Title: sufC – FeS assembly ATPase SufC in Mycolicibacterium smegmatis

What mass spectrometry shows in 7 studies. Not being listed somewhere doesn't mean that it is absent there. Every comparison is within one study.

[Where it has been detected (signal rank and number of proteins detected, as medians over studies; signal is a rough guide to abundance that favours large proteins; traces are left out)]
cultured cells | rank 280 of 3200 (6 studies, 100 to 460)

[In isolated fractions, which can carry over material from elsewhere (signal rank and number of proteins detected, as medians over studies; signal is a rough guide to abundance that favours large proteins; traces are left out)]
cultured cells, ribosomes | rank 160 of 3100 (1 study)
cultured cells, soluble fraction | rank 440 of 1600 (1 study)